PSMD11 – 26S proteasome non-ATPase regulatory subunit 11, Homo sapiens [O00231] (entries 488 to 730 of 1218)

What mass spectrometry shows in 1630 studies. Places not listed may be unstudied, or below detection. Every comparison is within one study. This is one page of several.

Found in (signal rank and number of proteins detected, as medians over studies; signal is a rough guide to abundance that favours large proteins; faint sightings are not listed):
- ventricular zone	#440 of 2600 (1 study)
- cardiac fibroblasts	#490 of 3200 (2 studies, 350 to 640)
- iPSC-derived neural stem cells	#340 of 1500 (1 study)
- HFE cells	#360 of 1700 (1 study)
- skin tumor	#700 of 6500 (1 study)
- bone marrow leukemic blasts	#410 of 2200 (1 study)
- left atrium	#630 of 5300 (1 study)
- Caki-1 cells	#410 of 2200 (3 studies, 390 to 540)
- iPSC-derived macrophages	#590 of 4500 (4 studies, 460 to 940)
- CD4+ CAR-T cells	#630 of 5100 (1 study)
- KM12 cells	#650 of 5500 (2 studies, 470 to 830)
- 786-O cells	#350 of 1600 (3 studies, 270 to 480)
- iPSC-derived midbrain dopaminergic neurons	#720 of 6800 (2 studies, 590 to 860)
- SF188 cells	#460 of 2800 (1 study)
- bone marrow mesenchymal stromal cells	#610 of 4800 (2 studies, 460 to 760)
- pancreatic tumor epithelium	#500 of 3200 (1 study)
- sperm	#450 of 2600 (9 studies, middle half 330 to 460)
- VM-Cub-1 cells	#430 of 2400 (1 study)
- CD4+CCR6+ T cells	#620 of 5000 (1 study)
- H1688 cells	#410 of 2200 (1 study)
- NUGC cells	#420 of 2200 (1 study)
- HSB-2 cells	#510 of 3300 (1 study)
- AsPC-1 cells	#560 of 4000 (3 studies, 460 to 610)
- astrocytes	#560 of 4000 (3 studies, 300 to 660)
- iPSC-derived neural stem cells (Homo sapiens with Dengue virus)	#340 of 1500 (1 study)
- SUIT-2 cells	#430 of 2300 (2 studies, 400 to 460)
- neurons	#680 of 5800 (1 study)
- 22Rv1 cells	#640 of 5100 (9 studies, middle half 410 to 700)
- JHOC-5 cells	#740 of 6900 (2 studies, 700 to 790)
- H460 cells	#620 of 4800 (2 studies, 590 to 650)
- MOLT-16 cells	#520 of 3400 (1 study)
- HaCaT cells	#450 of 2500 (9 studies, middle half 360 to 680)
- neural stem cell spheroids	#470 of 2600 (1 study)
- neuroblastoma cells	#470 of 2700 (2 studies, 460 to 480)
- brain endothelial cells	#840 of 8500 (1 study)
- BT12 cells	#440 of 2400 (1 study)
- prostate cancer organoids	#770 of 7100 (1 study)
- A431/CCKBR cells	#540 of 3500 (1 study)
- triple-negative breast cancer cells	#440 of 2300 (1 study)
- MRC-5 cells	#550 of 3500 (3 studies, 260 to 670)
- HT-29 cells	#780 of 7100 (6 studies, 250 to 2200)
- LN-18 cells	#440 of 2300 (1 study)
- MKN cells	#440 of 2200 (1 study)
- P12-ICHIKAWA cells	#540 of 3300 (1 study)
- right atrium	#670 of 5200 (2 studies)
- cancer-associated fibroblasts	#760 of 6700 (2 studies, 270 to 1300)
- mural thrombus	#390 of 1700 (1 study)
- Huh-7 Lunet cells	#480 of 2700 (1 study)
- Hs68 cells	#320 of 1200 (1 study)
- Tig120 fibroblasts	#550 of 3500 (1 study)
- lung endothelial cells	#870 of 8500 (1 study)
- epithelial cells	#500 of 2900 (1 study)
- HFF-1 cells (Homo sapiens with Monkeypox virus)	#520 of 3000 (1 study)
- gastric tumor stroma	#370 of 1500 (1 study)
- monocyte-derived mature dendritic cells	#590 of 3900 (1 study)
- LX-2 cells	#810 of 7300 (2 studies, 520 to 1100)
- kidney endothelial cells	#880 of 8500 (1 study)
- SW1463 cells	#880 of 8600 (1 study)
- hTERT-BJ-5ta fibroblasts	#460 of 2300 (1 study)
- pancreatic islets	#650 of 4700 (3 studies, 600 to 1000)
- SK-MEL-2 cells	#780 of 6600 (1 study)
- ALL-SIL cells	#550 of 3300 (1 study)
- AGS cells	#700 of 5300 (3 studies, 510 to 760)
- semen	#410 of 1800 (1 study)
- Caki-2 cells	#440 of 2100 (2 studies, 400 to 480)
- endometrial stromal cells	#340 of 1300 (1 study)
- pluripotent stem cells	#730 of 5600 (1 study)
- EBC-1 cells	#690 of 5000 (2 studies, 650 to 720)
- epidermis of skin equivalent	#590 of 3700 (1 study)
- paraganglioma	#570 of 3500 (1 study)
- skin-derived mast cells	#630 of 4100 (1 study)
- MO3.13 cells	#420 of 1800 (4 studies, 330 to 820)
- monocyte-derived mature dendritic cells (Homo sapiens with Human alphaherpesvirus 1)	#620 of 3900 (1 study)
- rectal cancer	#630 of 4000 (1 study)
- Capan-2 cells	#490 of 2400 (3 studies, 320 to 540)
- breast cell lines	#480 of 2300 (1 study)
- adrenal medulla	#490 of 2400 (1 study)
- Hs 766T cells	#490 of 2400 (2 studies, 430 to 560)
- stem cell-derived islets	#690 of 4700 (1 study)
- transplanted colon organoids	#690 of 4700 (1 study)
- maternal-fetal contact region	#350 of 1200 (1 study)
- cardiac endothelial cells	#930 of 8400 (1 study)
- air-liquid interface bronchial epithelial cultures (Homo sapiens with Rhinovirus C)	#440 of 1900 (1 study)
- pancreatic stellate cells	#530 of 2800 (2 studies, 260 to 810)
- intrahepatic cholangiocarcinoma cell lines	#520 of 2700 (1 study)
- blood outgrowth endothelial cells	#930 of 8300 (1 study)
- lung adenocarcinoma cells	#860 of 7100 (2 studies, 240 to 1500)
- peripheral blood leukemia cells	#770 of 5600 (3 studies, 490 to 860)
- HPB-ALL cells	#580 of 3200 (1 study)
- liver endothelial cells	#950 of 8400 (1 study)
- pleura	#770 of 5500 (1 study)
- T cells	#630 of 3700 (7 studies, 340 to 800)
- AMO-1 cells	#650 of 3900 (2 studies, 530 to 770)
- brain organoids (Homo sapiens with Oropouche virus)	#750 of 5200 (1 study)
- skull bone marrow	#690 of 4300 (1 study)
- RPMI-8226 cells	#730 of 4900 (3 studies, 420 to 750)
- SW480 and SW620 cells	#630 of 3700 (1 study)
- exocrine pancreas	#790 of 5800 (2 studies, 750 to 840)
- thyroid gland	#660 of 4000 (3 studies, 620 to 710)
- RMG-1 cells	#530 of 2500 (1 study)
- brain	#750 of 5100 (3 studies, 660 to 1200)
- HD-MB03 cells	#690 of 4300 (2 studies, 640 to 740)
- OVCAR-8 cells	#820 of 6000 (3 studies, 700 to 990)
- intestinal organoid monolayers (Homo sapiens with microbial community)	#840 of 6300 (1 study)
- dentate gyrus	#740 of 4900 (1 study)
- mitral valve	#580 of 3000 (1 study)
- NCI-H660 cells	#1000 of 9500 (1 study)
- mature monocyte-derived dendritic cells (Homo sapiens with human herpesvirus 1)	#650 of 3800 (1 study)
- regulatory T cells	#590 of 3100 (1 study)
- hippocampal graft (Homo sapiens with Mus musculus)	#930 of 7600 (1 study)
- conventional CD4+ T cells	#580 of 3000 (1 study)
- epidermis	#480 of 2100 (4 studies, 440 to 580)
- HBLAK cells	#520 of 2400 (1 study)
- intervertebral disc	#400 of 1400 (1 study)
- MFM223 and MDA-MB-231 cells	#890 of 6900 (1 study)
- lung tumor	#740 of 4700 (5 studies, 470 to 1200)
- HEK293T cells (Homo sapiens with Severe acute respiratory syndrome coronavirus 2)	#780 of 5200 (1 study)
- HSC-6 cells	#610 of 3200 (1 study)
- cardiac organoids	#780 of 5200 (2 studies, 480 to 1100)
- CD34+ bone marrow cells	#690 of 4100 (1 study)
- LGG275 astrocytoma cells	#790 of 5300 (1 study)
- epidermal keratinocytes	#590 of 2900 (3 studies, 450 to 700)
- pancreatic cancer cell lines	#640 of 3500 (1 study)
- HFE145 cells	#530 of 2400 (1 study)
- pancreas	#730 of 4500 (5 studies, 490 to 970)
- skull	#700 of 4200 (2 studies, 380 to 1000)
- ovarian clear cell carcinoma cells	#850 of 6100 (1 study)
- breast tumor	#620 of 3200 (9 studies, middle half 550 to 730)
- NCI-H2030 cells	#820 of 5600 (2 studies, 760 to 880)
- adipocytes	#670 of 3700 (2 studies, 460 to 880)
- SK-N-BE(2)-C cells	#750 of 4700 (1 study)
- craniopharyngioma	#660 of 3600 (1 study)
- acute myeloid leukemia cells	#720 of 4300 (1 study)
- NCI-H23 cells	#810 of 5400 (2 studies, 500 to 1100)
- iPSC-derived microglia	#770 of 4800 (4 studies, 660 to 880)
- retina	#710 of 4100 (2 studies, 460 to 960)
- nasal mucosa	#700 of 4000 (1 study)
- embryoid bodies	#950 of 7200 (1 study)
- HEL cells	#830 of 5500 (1 study)
- testis	#700 of 3900 (2 studies, 560 to 840)
- liver metastasis	#940 of 7000 (1 study)
- monocyte-derived macrophages	#700 of 3900 (10 studies, middle half 560 to 780)
- pheochromocytoma cells	#680 of 3600 (1 study)
- SK-OV-3 cells	#700 of 3900 (5 studies, 190 to 850)
- CFPAC-1 cells	#530 of 2200 (2 studies, 500 to 560)
- bone marrow stromal stem cells	#690 of 3700 (1 study)
- colon goblet cells	#930 of 6800 (1 study)
- blood	#350 of 950 (3 studies, 200 to 500)
- monocyte-derived mature dendritic cells (Homo sapiens with Human alphaherpesvirus 2)	#710 of 3900 (1 study)
- differentiated SH-SY5Y cells	#420 of 1300 (1 study)
- T2 cells	#790 of 4700 (1 study)
- Burkitt lymphoma tumor	#810 of 4900 (1 study)
- colorectal tumor	#740 of 4000 (5 studies, 540 to 1300)
- pelvis bone marrow	#870 of 5500 (1 study)
- myospheres	#580 of 2500 (1 study)
- SEM cells	#1100 of 8100 (1 study)
- MKN45 cells	#580 of 2400 (1 study)
- liver	#810 of 4700 (20 studies, middle half 730 to 1200)
- CA1 region of hippocampus	#870 of 5300 (1 study)
- vertebra	#900 of 5700 (1 study)
- bone marrow mesenchymal progenitor cells	#700 of 3500 (1 study)
- kidney tubulointerstitium	#980 of 6800 (1 study)
- upper respiratory tract swabs (Homo sapiens with Severe acute respiratory syndrome coronavirus 2)	#420 of 1200 (1 study)
- prostate cancer cells	#810 of 4500 (4 studies, 600 to 990)
- RH36 cells	#780 of 4300 (1 study)
- low-density neutrophils	#680 of 3200 (1 study)
- H292 cells	#490 of 1700 (1 study)
- tumor	#950 of 6200 (1 study)
- iPSC-derived neural stem cells (Homo sapiens with Zika virus)	#470 of 1500 (1 study)
- pelvis	#890 of 5400 (1 study)
- colon	#800 of 4300 (9 studies, middle half 630 to 940)
- ES-2 cells	#840 of 4800 (1 study)
- CD8+ T cells	#590 of 2400 (4 studies, 500 to 860)
- ABC-1 cells	#700 of 3300 (1 study)
- BPH1 cells	#490 of 1600 (1 study)
- macrophages	#740 of 3600 (2 studies, 720 to 760)
- brown adipocytes	#680 of 3100 (1 study)
- SK-BR-3 cells	#920 of 5600 (3 studies, 470 to 1800)
- stratum corneum	#740 of 3500 (1 study)
- tumor-associated macrophages	#850 of 4700 (2 studies, 520 to 1200)
- oral squamous cell carcinoma	#850 of 4600 (1 study)
- stem cell-derived cerebral organoids	#940 of 5600 (1 study)
- endometrium	#790 of 4000 (1 study)
- premotor cortex	#760 of 3700 (1 study)
- foreskin fibroblasts	#690 of 3000 (3 studies, 550 to 1000)
- placental villi	#720 of 3200 (1 study)
- intervertebral disc (Homo sapiens with Mycobacterium tuberculosis)	#470 of 1400 (1 study)
- peripheral blood mononuclear cells	#970 of 5900 (5 studies, 570 to 1100)
- CD3+ T cells	#700 of 3100 (1 study)
- UMRC-2 cells	#620 of 2400 (1 study)
- skeletal muscle myotubes	#740 of 3400 (2 studies, 550 to 940)
- mature scar	#480 of 1400 (1 study)
- alveolar type 2 epithelial cells	#650 of 2600 (1 study)
- peripheral blood AML blasts	#950 of 5500 (1 study)
- left ventricle	#910 of 5000 (5 studies, 590 to 1500)
- 451Lu cells	#810 of 4000 (1 study)
- lung	#730 of 3200 (10 studies, middle half 560 to 920)
- infrarenal aorta	#620 of 2300 (1 study)
- honeycomb cyst airway	#770 of 3500 (1 study)
- OE33 cells	#870 of 4600 (2 studies, 530 to 1200)
- esophageal epithelium	#640 of 2500 (1 study)
- head and neck squamous cell carcinoma tumor	#1200 of 9200 (1 study)
- placental villi (Homo sapiens with Zika virus)	#730 of 3200 (1 study)
- perirhinal cortex	#910 of 4900 (1 study)
- lung alveoli	#540 of 1700 (1 study)
- induced hepatocytes	#1000 of 5900 (1 study)
- SCC-25 cells	#740 of 3300 (1 study)
- myotubes	#660 of 2500 (3 studies, 180 to 690)
- adrenal gland	#1000 of 6300 (3 studies, 890 to 1200)
- prefrontal cortex	#930 of 5000 (2 studies)
- platelets	#760 of 3300 (6 studies, 370 to 1200)
- OSU-CLL cells	#380 of 840 (1 study)
- NIH:OVCAR-3 cells	#930 of 4900 (1 study)
- PANC-1 and stellate cell co-culture	#620 of 2200 (1 study)
- carotid atherosclerotic plaque	#730 of 3000 (2 studies, 360 to 1100)
- ReN-derived astrocytes	#640 of 2300 (1 study)
- cardiac microtissue	#760 of 3300 (1 study)
- heart left ventricle	#740 of 3100 (5 studies, 460 to 1300)
- pancreatic stroma	#970 of 5300 (1 study)
- intracellular in epithelial cells (Pseudomonas aeruginosa with Homo sapiens)	#870 of 4200 (1 study)
- pancreatic tumor stroma	#590 of 1900 (1 study)
- neutrophils	#720 of 2900 (5 studies, 610 to 1000)
- jejunal enteroids	#1100 of 6700 (1 study)
- HGEK-16 gingival keratinocytes (Homo sapiens with Aggregatibacter aphrophilus with Aggregatibacter actinomycetemcomitans)	#780 of 3300 (1 study)
- hepatocytes	#800 of 3500 (7 studies, 440 to 1100)
- primary hepatocytes	#950 of 4900 (3 studies, 890 to 990)
- right ventricle myocardium	#690 of 2600 (1 study)
- naive B cells	#780 of 3300 (2 studies, 520 to 1000)
- colon mucosa	#830 of 3700 (4 studies, 680 to 920)
- monocytes	#740 of 2900 (4 studies, 360 to 1100)
- AML cells	#1100 of 5800 (4 studies, 250 to 1600)
- skin	#740 of 2900 (13 studies, middle half 440 to 1100)
- cartilage	#340 of 620 (1 study)
- small intestine epithelium	#410 of 890 (1 study)
- articular cartilage	#860 of 3800 (2 studies, 410 to 1300)
- temporal cortex	#960 of 4800 (2 studies, 880 to 1000)
- NLF cells	#830 of 3600 (1 study)
- MUTZ-3 cells	#900 of 4200 (1 study)
- hippocampus	#900 of 4100 (4 studies, 610 to 1300)
- anterior lens capsule	#1000 of 5500 (1 study)
- OMM2.3 cells	#800 of 3300 (1 study)
- blood neutrophils	#830 of 3500 (10 studies, middle half 630 to 960)
- IGROV1 cells	#1000 of 5200 (1 study)